## Streptomyces coelicolor SCO4883, Peptidase

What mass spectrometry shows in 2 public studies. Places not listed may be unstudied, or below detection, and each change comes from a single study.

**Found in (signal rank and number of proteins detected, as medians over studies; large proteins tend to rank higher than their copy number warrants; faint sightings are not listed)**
- cultured cells | no. 1100 of 2100 (1 study)

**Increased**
- strain 2H1I vs wild type, in Streptomyces coelicolor colonies grown on SFM agar: 6.3-fold (n=3)
- strain 9H1A vs wild type, in Streptomyces coelicolor colonies grown on SFM agar: 8.7-fold (n=3)